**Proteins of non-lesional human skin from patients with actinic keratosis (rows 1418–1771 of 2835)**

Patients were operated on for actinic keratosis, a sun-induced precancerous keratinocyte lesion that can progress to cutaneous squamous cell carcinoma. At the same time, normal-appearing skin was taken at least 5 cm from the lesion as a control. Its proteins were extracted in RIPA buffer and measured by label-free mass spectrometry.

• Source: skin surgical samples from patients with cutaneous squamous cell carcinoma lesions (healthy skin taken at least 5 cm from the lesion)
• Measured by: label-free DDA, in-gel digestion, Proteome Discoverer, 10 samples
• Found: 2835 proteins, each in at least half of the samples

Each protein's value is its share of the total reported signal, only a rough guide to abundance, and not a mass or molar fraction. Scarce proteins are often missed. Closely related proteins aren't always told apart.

ANXA8L1 (Annexin A8-like protein 1) [Q5VT79]: 25 ppm; TAPBP (Tapasin) [A0A0G2JH37]: 25 ppm; SEC63 (Translocation protein SEC63 homolog) [Q9UGP8]: 25 ppm; UNC45A (Protein unc-45 homolog A) [A0A1W2PNX8]: 25 ppm; SSR4 (Translocon-associated protein subunit delta) [P51571]: 25 ppm; LGALSL (Galectin-related protein) [Q3ZCW2]: 25 ppm; APOA2 (Apolipoprotein A-II) [V9GYM3]: 25 ppm; RAB25 (Ras-related protein Rab-25) [P57735]: 25 ppm; GTF2I (General transcription factor II-I) [P78347]: 25 ppm; DNAJB11 (DnaJ homolog subfamily B member 11) [Q9UBS4]: 25 ppm; ESYT2 (Extended synaptotagmin-2) [A0A499FIX8]: 25 ppm; ATP2B4 (Plasma membrane calcium-transporting ATPase 4) [P23634]: 25 ppm; YKT6 (Synaptobrevin homolog YKT6) [O15498]: 25 ppm; CYBRD1 (Plasma membrane ascorbate-dependent reductase CYBRD1) [Q53TN4]: 25 ppm; HSPH1 (Heat shock protein 105 kDa) [Q92598]: 24 ppm; RHOG (Rho-related GTP-binding protein RhoG) [P84095]: 24 ppm; KRT27 (Keratin, type I cytoskeletal 27) [Q7Z3Y8]: 24 ppm; TAP1 (Antigen peptide transporter 1) [Q03518]: 24 ppm; FERMT2 (Fermitin family homolog 2) [H0YJ34]: 24 ppm; IGLV1-47 (Immunoglobulin lambda variable 1-47) [P01700]: 24 ppm; USP15 (Ubiquitin carboxyl-terminal hydrolase 15) [Q9Y4E8]: 24 ppm.
AKR1B10 (Aldo-keto reductase family 1 member B10) [O60218]: 24 ppm; MSMO1 (Methylsterol monooxygenase 1) [Q15800]: 24 ppm; MAP2K1 (Dual specificity mitogen-activated protein kinase kinase 1) [Q02750]: 24 ppm; RPS21 (Small ribosomal subunit protein eS21) [P63220]: 24 ppm; PON1 (Serum paraoxonase/arylesterase 1) [P27169]: 24 ppm; RAB8A (Ras-related protein Rab-8A) [P61006]: 24 ppm; DDX39B (Spliceosome RNA helicase DDX39B) [Q13838]: 24 ppm; ABCB6 (ATP-binding cassette sub-family B member 6) [Q9NP58]: 24 ppm; TM9SF3 (Transmembrane 9 superfamily member) [Q5TB53]: 24 ppm; HACD3 (Very-long-chain (3R)-3-hydroxyacyl-CoA dehydratase 3) [Q9P035]: 24 ppm; NDUFB4 (NADH dehydrogenase [ubiquinone] 1 beta subcomplex subunit 4) [O95168]: 24 ppm; LMOD1 (Leiomodin-1) [P29536]: 24 ppm; LMAN1 (Protein ERGIC-53) [P49257]: 24 ppm; SNX5 (Sorting nexin-5) [Q5QPE4]: 24 ppm; PTGR1 (Prostaglandin reductase 1) [Q14914]: 24 ppm; NQO2 (Ribosyldihydronicotinamide dehydrogenase [quinone]) [Q5TD07]: 24 ppm; ACADSB (Short/branched chain specific acyl-CoA dehydrogenase, mitochondrial) [P45954]: 23 ppm; FCGBP (IgGFc-binding protein) [Q9Y6R7]: 23 ppm; STAB1 (Stabilin-1) [Q9NY15]: 23 ppm; IMPA1 (Inositol monophosphatase 1) [P29218]: 23 ppm; EIF1 (Eukaryotic translation initiation factor 1) [P41567]: 23 ppm.
TOMM22 (Mitochondrial import receptor subunit TOM22 homolog) [Q9NS69]: 23 ppm; GBP1 (Guanylate-binding protein 1) [P32455]: 23 ppm; GLRX3 (Glutaredoxin-3) [O76003]: 23 ppm; MAGT1 (Dolichyl-diphosphooligosaccharide--protein glycosyltransferase subunit MAGT1) [Q9H0U3]: 23 ppm; COPS4 (COP9 signalosome complex subunit 4) [D6RAX7]: 23 ppm; GRB2 (Growth factor receptor-bound protein 2) [P62993]: 23 ppm; GIMAP4 (GTPase IMAP family member 4) [Q9NUV9]: 23 ppm; NDUFB3 (NADH dehydrogenase [ubiquinone] 1 beta subcomplex subunit 3) [O43676]: 23 ppm; EPS15 (Epidermal growth factor receptor substrate 15) [P42566]: 23 ppm; SERPINB8 (Serpin B8) [P50452]: 23 ppm; CHD4 (DNA helicase) [A0A2U3TZM0]: 23 ppm; C4A (C4a anaphylatoxin) [A0A140TA32]: 23 ppm; C1QA (Complement C1q subcomponent subunit A) [X6RLJ0]: 23 ppm; GPX4 (Glutathione peroxidase) [K7ERP4]: 23 ppm; PXMP4 (Peroxisomal membrane protein 4) [Q9Y6I8]: 23 ppm; SEPTIN10 (Septin-10) [Q9P0V9]: 23 ppm; DRG1 (Developmentally-regulated GTP-binding protein 1) [Q9Y295]: 22 ppm; SUB1 (Activated RNA polymerase II transcriptional coactivator p15) [P53999]: 22 ppm; POF1B (Protein POF1B) [Q8WVV4]: 22 ppm; ANK3 (Ankyrin-3) [Q12955]: 22 ppm; OAT (Ornithine aminotransferase, mitochondrial) [P04181]: 22 ppm.
PADI2 (Protein-arginine deiminase type-2) [Q9Y2J8]: 22 ppm; FKBP5 (Peptidyl-prolyl cis-trans isomerase FKBP5) [Q13451]: 22 ppm; SSR1 (Signal sequence receptor subunit alpha) [C9J3L8]: 22 ppm; H1-2 (Histone H1.2) [P16403]: 22 ppm; PLPP3 (Phospholipid phosphatase 3) [O14495]: 22 ppm; NLN (Neurolysin, mitochondrial) [Q9BYT8]: 22 ppm; RAB1B (Ras-related protein Rab-1B) [Q9H0U4]: 22 ppm; EIF2S2 (Eukaryotic translation initiation factor 2 subunit 2) [P20042]: 22 ppm; C7 (Complement component C7) [P10643]: 22 ppm; AQP1 (Aquaporin-1) [P29972]: 22 ppm; RPL36A (60S ribosomal protein L36a) [J3KQN4]: 22 ppm; FLOT2 (Flotillin-2) [Q14254]: 22 ppm; KRT23 (Keratin, type I cytoskeletal 23) [Q9C075]: 22 ppm; KRT25 (Keratin, type I cytoskeletal 25) [Q7Z3Z0]: 22 ppm; SLC44A2 (Choline transporter-like protein 2) [Q8IWA5]: 22 ppm; OSTF1 (Osteoclast-stimulating factor 1) [Q92882]: 22 ppm; SEC23A (Protein transport protein SEC23) [F5H365]: 22 ppm; ATP6V1D (V-type proton ATPase subunit D) [Q9Y5K8]: 21 ppm; GNS (N-acetylglucosamine-6-sulfatase) [P15586]: 21 ppm; ECPAS (Proteasome adapter and scaffold protein ECM29) [J3KN16]: 21 ppm; ESRP1 (Epithelial splicing regulatory protein 1) [Q6NXG1]: 21 ppm.
BDH1 (D-beta-hydroxybutyrate dehydrogenase, mitochondrial) [Q02338]: 21 ppm; RAB6A (Ras-related protein Rab-6A) [P20340]: 21 ppm; ITGB2 (Integrin beta) [A0A494C0X7]: 21 ppm; SF3B2 (Splicing factor 3B subunit 2) [E9PPJ0]: 21 ppm; USP9X (Ubiquitin carboxyl-terminal hydrolase 9X) [Q93008]: 21 ppm; ANKRD22 (Ankyrin repeat domain-containing protein 22) [Q5VYY1]: 21 ppm; MBOAT7 (Membrane-bound acylglycerophosphatidylinositol O-acyltransferase MBOAT7) [Q96N66]: 21 ppm; NCF4 (Neutrophil cytosol factor 4) [Q15080]: 21 ppm; C1R (Complement subcomponent C1r) [B4DPQ0]: 21 ppm; GNA11 (Guanine nucleotide-binding protein subunit alpha-11) [P29992]: 21 ppm; LRG1 (Leucine-rich alpha-2-glycoprotein) [P02750]: 21 ppm; STXBP3 (Syntaxin-binding protein 3) [O00186]: 21 ppm; PDCD10 (Programmed cell death protein 10) [C9J5C3]: 21 ppm; COPZ1 (Coatomer subunit zeta-1) [P61923]: 21 ppm; GPX3 (Glutathione peroxidase 3) [P22352]: 21 ppm; NDUFS5 (NADH dehydrogenase [ubiquinone] iron-sulfur protein 5) [O43920]: 21 ppm; ADSS2 (Adenylosuccinate synthetase isozyme 2) [P30520]: 21 ppm; DEFA1 (Neutrophil defensin 1) [P59665]: 21 ppm; SDC1 (Syndecan-1) [P18827]: 21 ppm; TOLLIP (Toll-interacting protein) [Q9H0E2]: 21 ppm; STOML2 (Stomatin-like protein 2, mitochondrial) [Q9UJZ1]: 21 ppm.
DHRS7 (Dehydrogenase/reductase SDR family member 7) [Q9Y394]: 21 ppm; LUC7L2 (Putative RNA-binding protein Luc7-like 2) [Q9Y383]: 20 ppm; QKI (KH domain-containing RNA-binding protein QKI) [Q96PU8]: 20 ppm; LY6D (Lymphocyte antigen 6D) [Q14210]: 20 ppm; DUSP3 (Dual specificity protein phosphatase 3) [P51452]: 20 ppm; AIP (AH receptor-interacting protein) [O00170]: 20 ppm; UTRN (Utrophin) [P46939]: 20 ppm; F8W031 (DUF3456 domain-containing protein): 20 ppm; NAGA (Alpha-N-acetylgalactosaminidase) [P17050]: 20 ppm; CRABP1 (Cellular retinoic acid-binding protein 1) [P29762]: 20 ppm; CRISP3 (Cysteine-rich secretory protein 3) [J3KPA1]: 20 ppm; ANKFY1 (Rabankyrin-5) [Q9P2R3]: 20 ppm; PDLIM7 (PDZ and LIM domain protein 7) [Q9NR12]: 20 ppm; TOP2B (DNA topoisomerase 2-beta) [Q02880]: 20 ppm; EIF3H (Eukaryotic translation initiation factor 3 subunit H) [A0A087WZK9]: 20 ppm; U2AF1 (Splicing factor U2AF 35 kDa subunit) [Q01081]: 20 ppm; NDUFB10 (Complex I-PDSW) [H3BPJ9]: 20 ppm; GFPT1 (Glutamine--fructose-6-phosphate transaminase (isomerizing)) [A0A6I8PTT9]: 20 ppm; GK5 (Glycerol kinase 5) [Q6ZS86]: 20 ppm; MANF (Mesencephalic astrocyte-derived neurotrophic factor) [P55145]: 20 ppm; SERPINB2 (Plasminogen activator inhibitor 2) [P05120]: 20 ppm.
FARSA (Phenylalanine--tRNA ligase alpha subunit) [Q9Y285]: 19 ppm; SERPINA6 (Corticosteroid-binding globulin) [P08185]: 19 ppm; CISD2 (CDGSH iron-sulfur domain-containing protein 2) [Q8N5K1]: 19 ppm; EIF2B1 (Translation initiation factor eIF2B subunit alpha) [Q14232]: 19 ppm; COL7A1 (Collagen alpha-1(VII) chain) [Q02388]: 19 ppm; NT5E (5'-nucleotidase) [P21589]: 19 ppm; TMOD3 (Tropomodulin-3) [Q9NYL9]: 19 ppm; YBX3 (Y-box-binding protein 3) [P16989]: 19 ppm; COX5A (Cytochrome c oxidase polypeptide Va) [H3BNX8]: 19 ppm; SDR16C5 (Epidermal retinol dehydrogenase 2) [Q8N3Y7]: 19 ppm; THOP1 (Thimet oligopeptidase) [P52888]: 19 ppm; ILVBL (2-hydroxyacyl-CoA lyase 2) [A1L0T0]: 19 ppm; ZNF185 (Zinc finger protein 185) [O15231]: 19 ppm; RTCB (RNA-splicing ligase RtcB homolog) [Q9Y3I0]: 19 ppm; SFXN1 (Sideroflexin-1) [D6RFI0]: 19 ppm; C8orf82 (UPF0598 protein C8orf82) [H0YF29]: 19 ppm; DYNLRB2 (Dynein light chain roadblock-type 2) [Q8TF09]: 19 ppm; EPB41L2 (Band 4.1-like protein 2) [E9PHY5]: 19 ppm; ECHDC3 (Enoyl-CoA hydratase domain-containing protein 3, mitochondrial) [Q96DC8]: 19 ppm; CSNK2A1 (Casein kinase II subunit alpha) [E7EU96]: 19 ppm; HMGCR (3-hydroxy-3-methylglutaryl-coenzyme A reductase) [A0A7P0Z481]: 19 ppm.
FAM98B (Protein FAM98B) [Q52LJ0]: 19 ppm; SGSH (N-sulphoglucosamine sulphohydrolase) [P51688]: 19 ppm; SERPINF2 (Alpha-2-antiplasmin) [P08697]: 19 ppm; PRKACA (cAMP-dependent protein kinase catalytic subunit alpha) [P17612]: 19 ppm; SUMO2 (Small ubiquitin-related modifier 2) [P61956]: 19 ppm; LNPEP (Leucyl-cystinyl aminopeptidase) [Q9UIQ6]: 19 ppm; BRI3BP (BRI3-binding protein) [Q8WY22]: 19 ppm; CLTA (Clathrin light chain) [F8WF69]: 19 ppm; HEBP1 (Heme-binding protein 1) [Q9NRV9]: 18 ppm; HNRNPUL1 (Heterogeneous nuclear ribonucleoprotein U-like protein 1) [M0R3F1]: 18 ppm; ACADS (Short-chain-specific acyl-CoA dehydrogenase, mitochondrial) [E9PE82]: 18 ppm; SRPRA (Signal recognition particle receptor subunit alpha) [P08240]: 18 ppm; GUSB (Beta-glucuronidase) [P08236]: 18 ppm; MTAP (S-methyl-5'-thioadenosine phosphorylase) [Q13126]: 18 ppm; DCTN3 (Dynactin subunit 3) [X6RLR1]: 18 ppm; CBX3 (Chromobox protein homolog 3) [Q13185]: 18 ppm; BAG6 (BCL2-associated athanogene 6) [A0A024RCR6]: 18 ppm; C1QB (Complement C1q subcomponent subunit B) [A0A0A0MSV6]: 18 ppm; GSTM2 (Glutathione S-transferase) [F6XZQ7]: 18 ppm; CNOT1 (CCR4-NOT transcription complex subunit 1) [A5YKK6]: 18 ppm; LEMD2 (LEM domain-containing protein 2) [Q8NC56]: 18 ppm.
SRC (Proto-oncogene tyrosine-protein kinase Src) [P12931]: 18 ppm; GBP2 (Guanylate-binding protein 2) [P32456]: 18 ppm; NASP (Nuclear autoantigenic sperm protein) [P49321]: 18 ppm; AIMP1 (Aminoacyl tRNA synthase complex-interacting multifunctional protein 1) [Q12904]: 18 ppm; MTA2 (Metastasis-associated protein MTA2) [O94776]: 18 ppm; CASP1 (Caspase-1) [P29466]: 18 ppm; XPOT (Exportin-T) [O43592]: 18 ppm; BROX (BRO1 domain-containing protein BROX) [Q5VW32]: 18 ppm; IGKV2D-28 (Immunoglobulin kappa variable 2D-28) [A0A5H1ZRS2]: 18 ppm; SLC39A11 (Zinc transporter ZIP11) [J3KRX2]: 18 ppm; MARCKS (Myristoylated alanine-rich C-kinase substrate) [P29966]: 18 ppm; DPP7 (Dipeptidyl peptidase 2) [Q9UHL4]: 18 ppm; ZYX (Zyxin) [H0Y2Y8]: 18 ppm; HSD3B1 (3 beta-hydroxysteroid dehydrogenase/Delta 5-->4-isomerase type 1) [P14060]: 18 ppm; RNASET2 (Ribonuclease T2) [D6RHI9]: 18 ppm; KRT4 (Keratin, type II cytoskeletal 4) [P19013]: 18 ppm; LAMTOR1 (Ragulator complex protein LAMTOR1) [Q6IAA8]: 18 ppm; FIS1 (Mitochondrial fission 1 protein) [Q9Y3D6]: 18 ppm; ATP6V0A1 (V-type proton ATPase 116 kDa subunit a 1) [Q93050]: 17 ppm; SPAG9 (C-Jun-amino-terminal kinase-interacting protein 4) [O60271]: 17 ppm; CAST (Calpain inhibitor) [A0A0C4DGB5]: 17 ppm.
RAD50 (DNA repair protein RAD50) [Q92878]: 17 ppm; HPGD (15-hydroxyprostaglandin dehydrogenase [NAD(+)]) [P15428]: 17 ppm; C8B (Complement component C8 beta chain) [P07358]: 17 ppm; CNBP (CCHC-type zinc finger nucleic acid binding protein) [P62633]: 17 ppm; MCTS1 (Malignant T-cell-amplified sequence 1) [Q9ULC4]: 17 ppm; SNRNP70 (U1 small nuclear ribonucleoprotein 70 kDa) [P08621]: 17 ppm; MCCC1 (Methylcrotonoyl-CoA carboxylase subunit alpha, mitochondrial) [Q96RQ3]: 17 ppm; TACC2 (Transforming acidic coiled-coil-containing protein 2) [O95359]: 17 ppm; COL6A5 (Collagen alpha-5(VI) chain) [E9PAL5]: 17 ppm; SDR9C7 (Short-chain dehydrogenase/reductase family 9C member 7) [Q8NEX9]: 17 ppm; HMOX1 (Heme oxygenase 1) [P09601]: 17 ppm; NRDC (Nardilysin) [G3V1R5]: 17 ppm; MPC2 (Mitochondrial pyruvate carrier) [Q5R3B4]: 17 ppm; ANP32E (Acidic leucine-rich nuclear phosphoprotein 32 family member E) [Q9BTT0]: 17 ppm; STX12 (Syntaxin-12) [Q86Y82]: 17 ppm; RAB5B (Ras-related protein Rab-5B) [P61020]: 17 ppm; NDUFB11 (NADH dehydrogenase [ubiquinone] 1 beta subcomplex subunit 11, mitochondrial) [Q9NX14]: 17 ppm; ACTR1B (Beta-centractin) [P42025]: 17 ppm; SMC3 (Structural maintenance of chromosomes protein 3) [Q9UQE7]: 17 ppm; UBE2M (NEDD8-conjugating enzyme Ubc12) [P61081]: 17 ppm; ITGA2 (Integrin alpha-2) [E7EMF1]: 17 ppm.
LIMA1 (LIM domain and actin-binding protein 1) [F8VQE1]: 17 ppm; CZIB (CXXC motif containing zinc binding protein) [Q9NWV4]: 17 ppm; NFIX (Nuclear factor 1) [C9JWJ8]: 17 ppm; COLGALT1 (Procollagen galactosyltransferase 1) [Q8NBJ5]: 17 ppm; AGO1 (Protein argonaute-1) [Q9UL18]: 17 ppm; CTTN (Src substrate cortactin) [Q14247]: 17 ppm; RPL38 (60S ribosomal protein L38) [J3KT73]: 17 ppm; RABGEF1 (Rab5 GDP/GTP exchange factor) [E9PFK9]: 17 ppm; RPS4Y1 (Small ribosomal subunit protein eS4, Y isoform 1) [P22090]: 17 ppm; XPO7 (Exportin-7) [E7ESC6]: 17 ppm; KRT74 (Keratin, type II cytoskeletal 74) [F8W1S1]: 17 ppm; GPN1 (GPN-loop GTPase 1) [Q9HCN4]: 17 ppm; RAB3D (Ras-related protein Rab-3D) [O95716]: 17 ppm; DGAT2L6 (Diacylglycerol O-acyltransferase 2-like protein 6) [Q6ZPD8]: 17 ppm; LIPE (Hormone-sensitive lipase) [Q05469]: 17 ppm; NAE1 (NEDD8-activating enzyme E1 regulatory subunit) [Q13564]: 17 ppm; HAGH (Hydroxyacylglutathione hydrolase, mitochondrial) [Q16775]: 17 ppm; CSDE1 (Cold shock domain-containing protein E1) [O75534]: 16 ppm; FA2H (Fatty acid 2-hydroxylase) [Q7L5A8]: 16 ppm; AGPAT1 (1-acyl-sn-glycerol-3-phosphate acyltransferase alpha) [Q99943]: 16 ppm; STX7 (Syntaxin-7) [O15400]: 16 ppm.
ASL (Argininosuccinate lyase) [F8W943]: 16 ppm; SRP9 (Signal recognition particle 9 kDa protein) [P49458]: 16 ppm; NUDT21 (Cleavage and polyadenylation specificity factor subunit 5) [O43809]: 16 ppm; PSPC1 (Paraspeckle component 1) [Q8WXF1]: 16 ppm; HGS (Hepatocyte growth factor-regulated tyrosine kinase substrate) [A0A7I2V3F9]: 16 ppm; PGLYRP2 (N-acetylmuramoyl-L-alanine amidase) [Q96PD5]: 16 ppm; IDH3B (Isocitrate dehydrogenase [NAD] subunit beta, mitochondrial) [O43837]: 16 ppm; SNX3 (Sorting nexin-3) [O60493]: 16 ppm; MYBBP1A (Myb-binding protein 1A) [Q9BQG0]: 16 ppm; STX5 (Syntaxin-5) [Q13190]: 16 ppm; DNPH1 (2'-deoxynucleoside 5'-phosphate N-hydrolase 1) [H0Y8X4]: 16 ppm; UBE2K (Ubiquitin-conjugating enzyme E2 K) [P61086]: 16 ppm; C4B (C4a anaphylatoxin) [F5GXS0]: 16 ppm; CLINT1 (Clathrin interactor 1) [Q14677]: 16 ppm; CAMK2D (Calcium/calmodulin-dependent protein kinase type II subunit delta) [Q13557]: 16 ppm; IGKV3D-20 (Immunoglobulin kappa variable 3D-20) [A0A0C4DH25]: 16 ppm; PBDC1 (Protein PBDC1) [Q9BVG4]: 16 ppm; PSMB7 (Proteasome subunit beta type-7) [Q99436]: 16 ppm; TOP1 (DNA topoisomerase 1) [P11387]: 16 ppm; OSBP (Oxysterol-binding protein 1) [P22059]: 16 ppm; DDI2 (Protein DDI1 homolog 2) [Q5TDH0]: 16 ppm.
HSD17B8 ((3R)-3-hydroxyacyl-CoA dehydrogenase) [Q92506]: 16 ppm; SPTAN1 (Spectrin alpha chain, non-erythrocytic 1) [Q13813]: 16 ppm; TBXAS1 (HCG14925, isoform CRA_a) [Q53F23]: 16 ppm; GMPS (GMP synthase [glutamine-hydrolyzing]) [P49915]: 16 ppm; RAB5A (Ras-related protein Rab-5A) [P20339]: 16 ppm; RCN3 (Reticulocalbin-3) [Q96D15]: 16 ppm; CTHRC1 (Collagen triple helix repeat-containing protein 1) [Q96CG8]: 16 ppm; DAZAP1 (DAZ-associated protein 1) [Q96EP5]: 15 ppm; RALB (Ras-related protein Ral-B) [P11234]: 15 ppm; EEF1E1-BLOC1S5 (EEF1E1-BLOC1S5 readthrough (NMD candidate)) [C9J1V9]: 15 ppm; CYP27A1 (Sterol 26-hydroxylase, mitochondrial) [Q02318]: 15 ppm; EPS8L2 (Epidermal growth factor receptor kinase substrate 8-like protein 2) [A0A3B3ISQ4]: 15 ppm; CDH13 (Cadherin-13) [P55290]: 15 ppm; GGPS1 (Geranylgeranyl pyrophosphate synthase) [O95749]: 15 ppm; GCLC (Glutamate--cysteine ligase catalytic subunit) [P48506]: 15 ppm; CAPNS2 (Calpain small subunit 2) [Q96L46]: 15 ppm; CNN2 (Calponin) [A0A087X1X5]: 15 ppm; IPO9 (Importin-9) [Q96P70]: 15 ppm; OAS3 (2'-5'-oligoadenylate synthase 3) [A0A7P0TAU8]: 15 ppm; SH3BP1 (SH3 domain-binding protein 1) [Q9Y3L3]: 15 ppm; DDAH1 (N(G),N(G)-dimethylarginine dimethylaminohydrolase 1) [O94760]: 15 ppm.
H1-10 (Histone H1.10) [Q92522]: 15 ppm; TIMP3 (Metalloproteinase inhibitor 3) [P35625]: 15 ppm; UFC1 (Ubiquitin-fold modifier-conjugating enzyme 1) [Q9Y3C8]: 15 ppm; TRAM1 (Translocating chain-associated membrane protein 1) [Q15629]: 15 ppm; NDUFS4 (NADH dehydrogenase [ubiquinone] iron-sulfur protein 4, mitochondrial) [O43181]: 15 ppm; STK4 (Serine/threonine-protein kinase 4) [Q13043]: 15 ppm; SLC1A5 (Neutral amino acid transporter B(0)) [Q15758]: 15 ppm; PTGS1 (Prostaglandin G/H synthase 1) [P23219]: 15 ppm; ELOC (Elongin-C) [Q15369]: 15 ppm; HSD17B11 (Estradiol 17-beta-dehydrogenase 11) [Q8NBQ5]: 15 ppm; GPD1L (Glycerol-3-phosphate dehydrogenase 1-like protein) [Q8N335]: 15 ppm; GMPPA (Mannose-1-phosphate guanylyltransferase regulatory subunit alpha) [Q96IJ6]: 15 ppm; HOOK3 (Protein Hook homolog 3) [Q86VS8]: 15 ppm; DHRS7B (Dehydrogenase/reductase SDR family member 7B) [A0A0C4DGQ8]: 15 ppm; CYBB (NADPH oxidase 2) [P04839]: 15 ppm; IDI1 (Isopentenyl-diphosphate Delta-isomerase 1) [Q13907]: 15 ppm; INF2 (Inverted formin-2) [A0A6Q8PGN3]: 15 ppm; NUP155 (Nuclear pore complex protein Nup155) [O75694]: 15 ppm; CPSF6 (Cleavage and polyadenylation specificity factor subunit 6) [F8WJN3]: 15 ppm; C8G (Complement component C8 gamma chain) [P07360]: 15 ppm; NAGLU (Alpha-N-acetylglucosaminidase) [P54802]: 14 ppm.
H1-3 (Histone H1.3) [P16402]: 14 ppm; UBLCP1 (Ubiquitin-like domain-containing CTD phosphatase 1) [Q8WVY7]: 14 ppm; KLKB1 (Plasma kallikrein) [P03952]: 14 ppm; SPINK5 (Serine protease inhibitor Kazal-type 5) [Q9NQ38]: 14 ppm; CIAPIN1 (Anamorsin) [H3BV90]: 14 ppm; SNX9 (Sorting nexin-9) [A0A7P0T8D4]: 14 ppm; RAD23A (UV excision repair protein RAD23 homolog A) [A0A494C0B4]: 14 ppm; PROS1 (Vitamin K-dependent protein S) [P07225]: 14 ppm; LSM2 (U6 snRNA-associated Sm-like protein LSm2) [Q9Y333]: 14 ppm; ALDH16A1 (Aldehyde dehydrogenase family 16 member A1) [Q8IZ83]: 14 ppm; SLK (STE20-like serine/threonine-protein kinase) [Q9H2G2]: 14 ppm; GLB1 (Beta-galactosidase) [P16278]: 14 ppm; TMX4 (Thioredoxin-related transmembrane protein 4) [Q9H1E5]: 14 ppm; PCCB (Propionyl-CoA carboxylase beta chain, mitochondrial) [C9JQS9]: 14 ppm; CYBC1 (Cytochrome b-245 chaperone 1) [Q9BQA9]: 14 ppm; GSPT1 (Eukaryotic peptide chain release factor GTP-binding subunit ERF3A) [P15170]: 14 ppm; ADRM1 (Proteasomal ubiquitin receptor ADRM1) [Q16186]: 14 ppm; PPP1CC (Serine/threonine-protein phosphatase PP1-gamma catalytic subunit) [P36873]: 14 ppm; EXOC4 (Exocyst complex component 4) [Q96A65]: 14 ppm; ARL8B (ADP-ribosylation factor-like protein 8B) [Q9NVJ2]: 14 ppm; AP3D1 (AP-3 complex subunit delta-1) [O14617]: 14 ppm.
RANBP2 (E3 SUMO-protein ligase RanBP2) [P49792]: 14 ppm; GLIPR2 (Golgi-associated plant pathogenesis-related protein 1) [Q9H4G4]: 14 ppm; TMED4 (Transmembrane emp24 domain-containing protein 4) [Q7Z7H5]: 14 ppm; NUP93 (Nuclear pore complex protein Nup93) [H3BVG0]: 14 ppm; TINAGL1 (Tubulointerstitial nephritis antigen-like) [Q9GZM7]: 14 ppm; CHP1 (Calcineurin B homologous protein 1) [Q99653]: 14 ppm; ALDH5A1 (Succinate-semialdehyde dehydrogenase, mitochondrial) [P51649]: 14 ppm; LBP (Lipopolysaccharide-binding protein) [P18428]: 14 ppm; VAPB (Vesicle-associated membrane protein-associated protein B/C) [O95292]: 14 ppm; MACROH2A2 (Core histone macro-H2A.2) [Q9P0M6]: 14 ppm; TMEM97 (Sigma intracellular receptor 2) [Q5BJF2]: 14 ppm; GBA (Glucosylceramidase) [A0A0G2JLB3]: 14 ppm; SURF4 (Surfeit locus protein 4) [O15260]: 14 ppm; TM7SF2 (Delta(14)-sterol reductase TM7SF2) [O76062]: 14 ppm; OSBPL8 (Oxysterol-binding protein-related protein 8) [Q9BZF1]: 14 ppm; GAA (Lysosomal alpha-glucosidase) [P10253]: 14 ppm; GMPPB (Mannose-1-phosphate guanylyltransferase catalytic subunit beta) [Q9Y5P6]: 14 ppm; MAK16 (Protein MAK16 homolog) [Q9BXY0]: 14 ppm; PABPN1 (Polyadenylate-binding protein 2) [Q86U42]: 14 ppm; KYAT3 (Kynurenine--oxoglutarate transaminase 3) [Q6YP21]: 14 ppm; NES (Nestin) [P48681]: 14 ppm.
VASP (Vasodilator-stimulated phosphoprotein) [P50552]: 14 ppm; TMEM45A (Transmembrane protein 45A) [Q9NWC5]: 14 ppm; ACOX3 (Peroxisomal acyl-coenzyme A oxidase 3) [O15254]: 14 ppm; MAT2B (Methionine adenosyltransferase 2 subunit beta) [Q9NZL9]: 14 ppm; CDSN (Corneodesmosin) [Q15517]: 14 ppm; HNRNPA0 (Heterogeneous nuclear ribonucleoprotein A0) [Q13151]: 14 ppm; CHI3L1 (Chitinase-3-like protein 1) [P36222]: 13 ppm; MRPS34 (28S ribosomal protein S34, mitochondrial) [C9JJ19]: 13 ppm; GNAI1 (Guanine nucleotide-binding protein G(i) subunit alpha-1) [P63096]: 13 ppm; A0A0B4J2A0 (FGGY_N domain-containing protein): 13 ppm; GCA (Grancalcin) [P28676]: 13 ppm; TRA2B (Transformer-2 protein homolog beta) [P62995]: 13 ppm; SERBP1 (SERPINE1 mRNA-binding protein 1) [Q8NC51]: 13 ppm; CDK5RAP3 (CDK5 regulatory subunit-associated protein 3) [J3QRM1]: 13 ppm; HDHD2 (Haloacid dehalogenase-like hydrolase domain-containing protein 2) [Q9H0R4]: 13 ppm; COPE (Coatomer subunit epsilon) [O14579]: 13 ppm; EPS15L1 (Epidermal growth factor receptor substrate 15-like 1) [M0R165]: 13 ppm; ACOT13 (Acyl-coenzyme A thioesterase 13) [Q9NPJ3]: 13 ppm.